Title: Dihydrodipicolinate reductase N-terminal domain-containing protein (CHLRE_16g656300v5) in Chlamydomonas reinhardtii

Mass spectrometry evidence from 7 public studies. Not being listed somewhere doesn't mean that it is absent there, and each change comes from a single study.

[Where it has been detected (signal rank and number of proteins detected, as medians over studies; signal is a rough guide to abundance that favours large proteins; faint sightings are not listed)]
cultured cells | rank 1900 of 4500 (6 studies, 1700 to 3900)

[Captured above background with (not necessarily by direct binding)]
anti-HA pull-downs of plastid ribosomes (uL5c-HA) from Chlamydomonas reinhardtii CC-1690 cells vs anti-HA pull-downs from Chlamydomonas reinhardtii CC-1690 cells without HA-tagged protein; uL5c-HA pull-down vs untagged control, both after 15 min at 40 °C: quantified only in L5-HA 15 min heat (n=3)
anti-HA pull-downs of plastid ribosomes (uL5c-HA) from Chlamydomonas reinhardtii CC-1690 cells vs anti-HA pull-downs from Chlamydomonas reinhardtii CC-1690 cells without HA-tagged protein; uL5c-HA pull-down vs untagged control, both after 180 min at 40 °C: quantified only in L5-HA 180 min heat (n=3)